## hcp (Hydroxylamine reductase) in Proteus mirabilis [B4F1C2]

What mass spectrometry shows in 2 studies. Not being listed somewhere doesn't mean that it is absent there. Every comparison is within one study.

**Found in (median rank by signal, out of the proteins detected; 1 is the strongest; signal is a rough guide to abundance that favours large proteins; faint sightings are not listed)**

• cultured cells — #960 of 1700 (1 study)
• biofilm (Proteus mirabilis with Enterococcus faecalis) — #2600 of 5000 (1 study)
• biofilm (Proteus mirabilis with Escherichia coli with Enterococcus faecalis) — #3100 of 5700 (1 study)